# 5570505, Myosin heavy chain, nonmuscle or smooth muscle in Aedes aegypti [A0A1S4EYP3]

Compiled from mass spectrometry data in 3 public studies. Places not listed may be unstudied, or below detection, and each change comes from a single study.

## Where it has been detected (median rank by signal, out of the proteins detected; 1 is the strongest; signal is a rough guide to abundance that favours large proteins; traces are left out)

- testis (Aedes aegypti with Wolbachia pipientis)	no. 10 of 2400 (1 study)
- Aag-2 cells (Aedes aegypti with Chikungunya virus)	no. 130 of 1300 (1 study)
- Aag-2 cells	no. 140 of 1400 (1 study)
- larva	no. 190 of 860 (1 study)
- embryo (Aedes aegypti with Wolbachia pipientis)	no. 290 of 1000 (1 study)
- adult female	no. 270 of 450 (1 study)

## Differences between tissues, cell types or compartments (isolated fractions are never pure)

- Aedes aegypti; early embryo vs testis: 6× lower (n=3)